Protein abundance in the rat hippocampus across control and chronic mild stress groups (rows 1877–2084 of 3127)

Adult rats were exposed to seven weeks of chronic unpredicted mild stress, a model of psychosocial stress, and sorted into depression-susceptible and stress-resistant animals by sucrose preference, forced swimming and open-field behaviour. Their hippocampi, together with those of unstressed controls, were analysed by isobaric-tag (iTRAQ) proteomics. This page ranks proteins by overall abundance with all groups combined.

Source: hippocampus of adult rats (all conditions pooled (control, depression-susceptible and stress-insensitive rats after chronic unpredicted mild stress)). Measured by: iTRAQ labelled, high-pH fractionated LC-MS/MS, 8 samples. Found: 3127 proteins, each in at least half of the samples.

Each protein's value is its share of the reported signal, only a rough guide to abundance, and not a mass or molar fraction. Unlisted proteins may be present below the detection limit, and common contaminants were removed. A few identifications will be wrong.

gene	protein_name	abundance (ppm)
Ppp1r14a	Protein phosphatase 1 regulatory subunit 14A	94
Lypla2	Acyl-protein thioesterase 2	94
Ablim1	Actin-binding LIM protein 1	94
A0A0G2JVG3	Pyruvate kinase	94
Kif3a	Kinesin-like protein	94
Tagln	Transgelin	94
Stxbp6	Syntaxin-binding protein 6	94
Rabgef1		94
Rps26	Small ribosomal subunit protein eS26	94
Mob4	MOB-like protein phocein	94
Slirp	SRA stem-loop-interacting RNA-binding protein, mitochondrial	94
D2hgdh	D-2-hydroxyglutarate dehydrogenase, mitochondrial	94
Cdc16	CDC16 cell division cycle 16 homolog (S. cerevisiae)	94
Txndc5	Thioredoxin domain-containing protein 5	94
Sumo2	Small ubiquitin-related modifier 2	93
Ankfy1	Rabankyrin-5	93
Cox7a2	Cytochrome c oxidase subunit 7A2, mitochondrial	93
Syt12	Synaptotagmin-12	93
Arhgap44	Rho GTPase-activating protein 44	93
Spr	Sepiapterin reductase	93
Rasgrf2	Ras-specific guanine nucleotide-releasing factor 2	93
Hint3	Adenosine 5'-monophosphoramidase HINT3	93
Rab3b	Ras-related protein Rab-3B	93
Slc6a7	Sodium-dependent proline transporter	93
Hspa12b	Heat shock protein family A (Hsp70) member 12B	93
Fkbp1b	Peptidyl-prolyl cis-trans isomerase FKBP1B	92
Thtpa	Thiamine-triphosphatase	92
Lgalsl	Galectin	92
Lnpep	Leucyl-cystinyl aminopeptidase	92
Rpl11	Large ribosomal subunit protein uL5	92
Nebl	Nebulette	92
Pip4k2c	Phosphatidylinositol 5-phosphate 4-kinase type-2 gamma	92
Apba1	Amyloid-beta A4 precursor protein-binding family A member 1	92
Mvd	Diphosphomevalonate decarboxylase	92
Hspbp1	Hsp70-binding protein 1	92
Ppp6r2	Protein phosphatase 6, regulatory subunit 2	92
Ppp1r21	Protein phosphatase 1 regulatory subunit 21	92
Dtna	Dystrobrevin	92
Plcl2	Phosphoinositide phospholipase C	92
Gng4	Guanine nucleotide-binding protein subunit gamma	92
Plbd2	Putative phospholipase B-like 2	92
Snrpa	U1 small nuclear ribonucleoprotein A	92
Mark1	Serine/threonine-protein kinase MARK1	92
Ago2	Protein argonaute-2	92
Ptcd3	Small ribosomal subunit protein mS39	92
Olfm1	Noelin	92
Rps15	Small ribosomal subunit protein uS19	92
Eif4a1	RNA helicase	92
Hp	Haptoglobin	91
Vgf	Neurosecretory protein VGF	91
Katnal1	Katanin p60 ATPase-containing subunit A-like 1	91
Grm5	Metabotropic glutamate receptor 5	91
Mrpl12	Large ribosomal subunit protein bL12m	91
Zfp207	RCG33491, isoform CRA_b	91
Oxsr1	Serine/threonine-protein kinase OSR1	91
Crk	Adapter molecule crk	91
Fgb	Fibrinogen beta chain	91
Prickle2		91
Rpl19	Large ribosomal subunit protein eL19	91
Tnpo2	Transportin 2	91
Fn3krp	protein-ribulosamine 3-kinase	90
Pbdc1	Polysaccharide biosynthesis domain containing 1	90
Celf2	CUGBP Elav-like family member 2	90
Dnajb11	DnaJ homolog subfamily B member 11	90
Sarm1	NAD(+) hydrolase SARM1	90
Mtmr2	Phosphatidylinositol-3,5-bisphosphate 3-phosphatase MTMR2	90
Hnrnpll	Heterogeneous nuclear ribonucleoprotein L-like	90
Wnk1	Serine/threonine-protein kinase WNK1	90
Ctnnd2	Catenin delta 2	90
Ank1	Ankyrin 1	90
Sh3kbp1	SH3 domain-containing kinase-binding protein 1	90
Nudcd2	NudC domain-containing protein 2	90
Igsf1	Immunoglobulin superfamily member 1	90
Clcn3	H(+)/Cl(-) exchange transporter 3	89
Erlin1	Erlin-1	89
Fhit	Bis(5'-adenosyl)-triphosphatase	89
Ccdc51	Mitochondrial potassium channel	89
Mdp1	Magnesium-dependent phosphatase 1	89
Elp2	Elongator complex protein 2	89
Osbpl6	Oxysterol-binding protein	89
Stmn2	Stathmin-2	89
Zzef1	Zinc finger ZZ-type and EF-hand domain containing 1	89
Mt-atp8	ATP synthase F(0) complex subunit 8	89
Mtch1	Mitochondrial carrier homolog 1	89
Rap1a	Ras-related protein Rap-1A	89
Eci1	Enoyl-CoA delta isomerase 1, mitochondrial	88
M0R5H9		88
Lztfl1	Leucine zipper transcription factor-like protein 1	88
Acaa1a/Acaa1b	3-ketoacyl-CoA thiolase A, peroxisomal	88
Rps28	Small ribosomal subunit protein eS28	88
Cpne5	Copine-5	88
Mgst3	Microsomal glutathione S-transferase 3	88
Ppp2r2c	Serine/threonine-protein phosphatase 2A 55 kDa regulatory subunit B gamma isoform	88
P01835	Ig kappa chain C region, B allele	88
Pycr3	Pyrroline-5-carboxylate reductase 3	87
Syap1	Synapse-associated protein 1	87
Bub3	BUB3 mitotic checkpoint protein	87
Hs1bp3	HCLS1-binding protein 3	87
Pfas	Phosphoribosylformylglycinamidine synthase	87
Shmt2	Serine hydroxymethyltransferase	87
Scarb2	Lysosome membrane protein 2	87
Slc17a6	Vesicular glutamate transporter 2	87
Arfgef3	ARFGEF family member 3	87
Cpne4	Copine-4	87
Stk39	STE20/SPS1-related proline-alanine-rich protein kinase	87
Gcn1	Stalled ribosome sensor GCN1	87
Urb1	URB1 ribosome biogenesis homolog	87
Pop1	POP1 homolog, ribonuclease P/MRP subunit	87
Flnb	Filamin B	87
Psd	PH and SEC7 domain-containing protein 1	86
Plgrkt	Plasminogen receptor (KT)	86
Gpr37	Prosaposin receptor GPR37	86
Slc24a2	Sodium/potassium/calcium exchanger 2	86
Lrrfip2	Leucine-rich repeat flightless-interacting protein 2	86
Cpne1	Copine-1	86
Emb	Embigin	86
Rims2	Regulating synaptic membrane exocytosis protein 2	86
Hacd3	Very-long-chain (3R)-3-hydroxyacyl-CoA dehydratase	86
Mrps26	Small ribosomal subunit protein mS26	85
Fam114a2	Family with sequence similarity 114, member A2	85
Txnrd2	Thioredoxin reductase 2, mitochondrial	85
Zc3h15	Zinc finger CCCH domain-containing protein 15	85
Kpna1	Importin subunit alpha-5	85
Ube2r2	E2 ubiquitin-conjugating enzyme	85
Mix23	Protein MIX23	85
Pyroxd2	Pyridine nucleotide-disulfide oxidoreductase domain-containing protein 2	85
Rasa3	Ras GTPase-activating protein 3	85
Slc38a3	Sodium-coupled neutral amino acid transporter 3	85
Itsn2	Intersectin 2	85
Iglon5	IgLON family member 5	84
Cpq	Carboxypeptidase Q	84
Dip2c	Disco-interacting protein 2 homolog C	84
Sncg	Gamma-synuclein	84
Pcyt1a	Choline-phosphate cytidylyltransferase A	84
Vps4a	Vacuolar protein sorting-associated protein 4A	84
Hsdl2	Hydroxysteroid dehydrogenase-like protein 2	84
Evl	Ena/VASP-like protein	84
Asah1	Acid ceramidase	84
Psmd5	26S proteasome non-ATPase regulatory subunit 5	84
Dlgap1	Disks large-associated protein 1	83
Skic2	SKI2 subunit of superkiller complex	83
Prmt8	Protein arginine methyltransferase 8	83
Slc4a1	Band 3 anion transport protein	83
Sestd1	SEC14 domain and spectrin repeat-containing protein 1	83
Limch1	LIM and calponin homology domains 1	83
Hebp2	Heme-binding protein 2	83
Dpp7	Dipeptidyl peptidase 2	83
Prpsap1	Phosphoribosyl pyrophosphate synthase-associated protein 1	83
Sgtb	Small glutamine-rich tetratricopeptide repeat-containing protein beta	83
Eloc	Elongin-C	83
Nenf	Neudesin	82
Grin2b	Glutamate receptor ionotropic, NMDA 2B	82
Micu1	Calcium uptake protein 1, mitochondrial	82
Lman1	Protein ERGIC-53	82
Arpc5	Actin-related protein 2/3 complex subunit 5	82
H1-0	Histone H1.0	82
Tbc1d24	TBC1 domain family member 24	82
Lamp5	Lysosome-associated membrane glycoprotein 5	82
Fnbp1	Formin-binding protein 1	82
Cmas	N-acylneuraminate cytidylyltransferase	82
Baiap3	BAI1-associated protein 3	82
Dcps	m7GpppX diphosphatase	81
Cnr1	Cannabinoid receptor 1	81
Eif4e	Eukaryotic translation initiation factor 4E	81
Aldh1a1/Aldh1a7	Aldehyde dehydrogenase 1A1	81
Flii	Protein flightless-1 homolog	81
Smc1a	Structural maintenance of chromosomes protein 1A	81
Tmem163	Transmembrane protein 163	81
Comtd1	Catechol-O-methyltransferase domain containing 1	81
Mrpl40	Large ribosomal subunit protein mL40	81
Gnl1	Guanine nucleotide-binding protein-like 1	81
Pllp	Plasmolipin	81
Tbc1d10b	TBC1 domain family, member 10b	81
Adcy2	Adenylate cyclase type 2	81
Galm	Galactose mutarotase	81
Lpgat1l1	LRRGT00013	81
Cryab	Alpha-crystallin B chain	81
Wdr48	WD repeat-containing protein 48	80
LOC100910655		80
Srsf10	Serine/arginine-rich splicing factor 10	80
Katnb1	Katanin p80 WD40 repeat-containing subunit B1	80
Rpl31	Large ribosomal subunit protein eL31	80
Atp6ap2	Renin receptor	80
Atg3	Ubiquitin-like-conjugating enzyme ATG3	80
Slc25a18	Mitochondrial glutamate carrier 2	80
Grhpr	Glyoxylate reductase/hydroxypyruvate reductase	80
Gnb4	Guanine nucleotide-binding protein subunit beta-4	80
Serpinh1	Serpin H1	80
Chmp1b2	Charged multivesicular body protein 1B2	80
Chmp7	Charged multivesicular body protein 7	80
Mprip	Myosin phosphatase Rho interacting protein	80
Mesd	LRP chaperone MESD	80
Picalm	Phosphatidylinositol-binding clathrin assembly protein	80
Gucy1a1	Guanylate cyclase soluble subunit alpha-1	80
Clint1	Enthoprotin	80
Ppp1ca	Serine/threonine-protein phosphatase PP1-alpha catalytic subunit	79
Enoph1	Enolase-phosphatase E1	79
Pgam5	Serine/threonine-protein phosphatase PGAM5, mitochondrial	79
Mlec	Malectin	79
Nucb2	Nucleobindin-2	79
Tmem132a	Transmembrane protein 132A	79
Smpdl3b	Acid sphingomyelinase-like phosphodiesterase	79
Stim2	Stromal interaction molecule 2	79
Pvalb	Parvalbumin alpha	78
Uap1l1	UDP-N-acetylhexosamine pyrophosphorylase-like protein 1	78
Smpd3	Sphingomyelin phosphodiesterase 3	78
Kcna1	Potassium voltage-gated channel subfamily A member 1	78
Chmp5	Charged multivesicular body protein 5	78